PRSS12 Neurotrypsin, Homo sapiens

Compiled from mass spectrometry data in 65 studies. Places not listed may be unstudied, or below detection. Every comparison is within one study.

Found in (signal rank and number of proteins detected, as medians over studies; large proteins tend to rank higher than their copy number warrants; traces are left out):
differentiated SH-SY5Y cells: #340 of 1300 (1 study)
CHLA-266 cells: #720 of 2700 (1 study)
ARPE-19 cells: #1700 of 8300 (1 study)
mesangial cells: #1800 of 6800 (1 study)
sperm: #1400 of 4000 (5 studies, 970 to 2300)
Mast97 cells: #2400 of 8700 (1 study)
MAST109 cells: #2800 of 8700 (1 study)
embryoid bodies: #3000 of 8900 (1 study)
RS4;11 cells: #2700 of 5800 (1 study)
SK-N-BE(2) cells: #2700 of 5600 (1 study)
THP-1 cells: #2900 of 6000 (7 studies, 1600 to 4000)
SK-N-BE(2) cells (Homo sapiens with Human alphaherpesvirus 3): #2800 of 5600 (1 study)
midbrain organoids: #3100 of 6300 (1 study)
HAP1 cells: #3400 of 7100 (5 studies, 1500 to 5300)
SH-SY5Y cells: #3600 of 8000 (6 studies, 1200 to 5700)
foreskin fibroblasts: #3500 of 7200 (1 study)
HFFF2 cells: #3700 of 6700 (1 study)
SEM cells: #4200 of 8100 (1 study)
induced neurons: #4100 of 7600 (1 study)
KM12 cells: #3900 of 6700 (1 study)
KCNR cells: #4400 of 8700 (1 study)
HEK293T cells: #4800 of 9300 (2 studies, 3400 to 6100)
IMR-90 cells: #4500 of 7500 (1 study)
cortical organoids: #4000 of 6100 (1 study)
BJ-5ta cells: #4300 of 6400 (1 study)
glioma stem cells: #4500 of 7000 (1 study)
iPSC-derived dopaminergic neurons: #5200 of 8800 (1 study)
endothelial colony forming cells: #5600 of 8300 (1 study)
embryonic stem cells: #6000 of 8900 (1 study)
iPSC-derived cardiomyocytes: #7400 of 11000 (1 study)

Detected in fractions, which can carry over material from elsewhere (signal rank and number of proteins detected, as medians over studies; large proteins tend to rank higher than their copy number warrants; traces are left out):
blood serum, depleted of abundant proteins: #160 of 980 (2 studies, 140 to 190)
UM-UC-3 cells, extracellular matrix: #150 of 650 (1 study)
T24 cells, extracellular matrix: #260 of 880 (1 study)
keratinocytes, culture medium: #310 of 1200 (1 study)
NBL-S cells, plasma membrane: #670 of 4800 (1 study)
SK-N-AS cells, plasma membrane: #870 of 4400 (1 study)
dental pulp stem cells, culture medium: #670 of 2300 (1 study)

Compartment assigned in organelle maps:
endoplasmic reticulum (UniProt gives secreted): THP-1 cells

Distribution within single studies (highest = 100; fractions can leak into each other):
foreskin fibroblasts 100, induced pluripotent stem cells 24, embryoid bodies 23
embryoid bodies 100, foreskin fibroblasts 69, embryonic stem cells 23
SEM cells cell surface 100
SEM cells 100, Kasumi-2 cells 28, CCRF-CEM cells 24, MOLT-16 cells 24, down to HPB-ALL cells 13

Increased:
LPS (24 h) vs untreated, in differentiated polarized monolayers of human ARPE-19 cells: 1.3-fold (n=3)
cortical organoids (IDMA medium) vs undifferentiated iPSCs, in 10-week cortical organoids differentiated from human induced pluripotent stem cells vs human induced pluripotent stem cells (UCLiOO017-A-1 line): quantified only in IDMA organoid (n=3)
embryoid body differentiation vs undifferentiated stem cells, in embryoid bodies differentiated from human HS980 embryonic stem cells vs human HS980 embryonic stem cells: 4.4-fold (n=3)
chloroquine vs untreated, both DDI2 knockout, in human Hap1 cells: 2.2-fold (n=2)
serum starvation (0.01% FBS, 1 day) vs complete medium, in proliferative early-passage human IMR90 lung fibroblasts: 3.4-fold (n=3)
induced hepatocytes vs iPSCs, both control, in induced hepatocytes differentiated from human iPSCs in culture vs human induced pluripotent stem cells: quantified only in iHep control (n=5)
day 7 of neuronal induction vs undifferentiated iPSCs, in human iPSC-derived cells carrying doxycycline-inducible NGN2, cultured feeder-free: 13-fold (n=3)
day 14 of neuronal induction vs undifferentiated iPSCs, in human iPSC-derived cells carrying doxycycline-inducible NGN2, cultured feeder-free: 20-fold (n=3)
pro-fibrotic conditions (no bFGF, higher seeding density) vs control (bFGF), in decellularized extracellular matrix deposited by iPSC-derived cardiac fibroblasts: 3.9-fold (n=3)
day 14 of neuronal differentiation vs undifferentiated iPSCs, in human KOLF2.1J iPSCs differentiated into neurons in culture: quantified only in day 14 (n=5)
day 21 of neuronal differentiation vs undifferentiated iPSCs, in human KOLF2.1J iPSCs differentiated into neurons in culture: quantified only in day 21 (n=5)
day 28 of neuronal differentiation vs undifferentiated iPSCs, in human KOLF2.1J iPSCs differentiated into neurons in culture: quantified only in day 28 (n=5)
FT671 vs DMSO, undifferentiated, in human SH-SY5Y neuroblastoma cells: 3.4-fold (n=3)
retinoic acid in 10% FBS for 6 days vs undifferentiated, in human SH-SY5Y neuroblastoma cells: 8.6-fold (n=3)
retinoic acid then retinoic acid plus TPA in 10% FBS for 6 days vs undifferentiated, in human SH-SY5Y neuroblastoma cells: 5.2-fold (n=3)
retinoic acid in 3% FBS for 6 days vs undifferentiated, in human SH-SY5Y neuroblastoma cells: 5.3-fold (n=3)
retinoic acid then retinoic acid plus TPA in 3% FBS for 6 days vs undifferentiated, in human SH-SY5Y neuroblastoma cells: 4-fold (n=3)
day 90 vs day 60, in intact dorsal forebrain-enriched telencephalic organoids grown from human H9 embryonic stem cells: 1.8-fold (n=3)
MVA infection (12 h) vs mock-infected (12 h), in PMA-differentiated human THP-1 macrophages: 1.6-fold (n=2)
MVA infection with cytosine arabinoside (12 h) vs mock-infected (12 h), in PMA-differentiated human THP-1 macrophages: 1.7-fold (n=2)

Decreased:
HSV-1 infection 36 h vs 0 h, in human gingival fibroblasts cultured in vitro: 1.6-fold (n=3)
HSV-1 infection 48 h vs 0 h, in human gingival fibroblasts cultured in vitro: 2.5-fold (n=3)
HSV-1 infection 72 h vs 0 h, in human gingival fibroblasts cultured in vitro: 2.1-fold (n=3)
5 µM FRB56 vs untreated, in patient-derived GNS166 glioma stem cells cultured as adherent neural stem cell cultures: 1.6-fold (n=4)
doxycycline-induced SPG7 E409Q vs uninduced (DMSO), in human HEK cells with inducible His-tagged SPG7: 1.9-fold (n=5)
replicative senescent vs proliferative, in NP-40-soluble fraction of human IMR90 lung fibroblasts: 1.6-fold (n=4)
replicative senescent vs proliferative, both ATP-supplemented, in NP-40-soluble fraction of human IMR90 lung fibroblasts: 1.5-fold (n=4)
Inflachromene (5 days) vs untreated, in proliferative early-passage human IMR90 lung fibroblasts: 1.8-fold (n=3)
DMAG-17 (3 days) vs untreated, in proliferative early-passage human IMR90 lung fibroblasts: 1.5-fold (n=3)
hydrogen peroxide (2 h, lysed 24 h later) vs untreated, in proliferative early-passage human IMR90 lung fibroblasts: 2.2-fold (n=3)
replicative senescence vs proliferative, in human IMR90 lung fibroblasts: 1.6-fold (n=4)
replicative senescence vs proliferative, both treated with 8 uM Bortezomib for 4 h, in human IMR90 lung fibroblasts: 1.5-fold (n=4)
CTCF degradation by IAA (24 h) vs untreated, in human SEM B-cell acute lymphoblastic leukemia cells carrying an auxin-inducible degron on CTCF: 1.3-fold (n=3)
differentiated vs undifferentiated, wild type, in human SH-SY5Y neuroblastoma cells: 1.5-fold (n=3)
PMA-differentiated M0 macrophages vs undifferentiated THP-1 monocytes, in PMA-differentiated human THP-1 macrophages vs human THP-1 cells: quantified only in THP-1 monocytes (n=3)
BAP1 overexpression vs control, in trophoblast organoids derived from human trophoblast stem cells: 1.7-fold (n=3)
temozolomide for 10 days vs untreated, in human U251 glioblastoma cells under continuous temozolomide treatment: quantified only in Day 0 (n=5)

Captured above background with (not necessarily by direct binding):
endocytosed biotinylated capture vs control capture, hypoxia, in streptavidin pull-downs from patient-derived glioblastoma culture U3047MG: 11-fold (n=3)

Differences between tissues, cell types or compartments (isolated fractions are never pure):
fibroblasts vs iPSCs, in Homo sapiens: 4.2-fold higher (n=3)
foreskin fibroblasts vs HS980 embryonic stem cells, in Homo sapiens: 3.1-fold higher (n=3)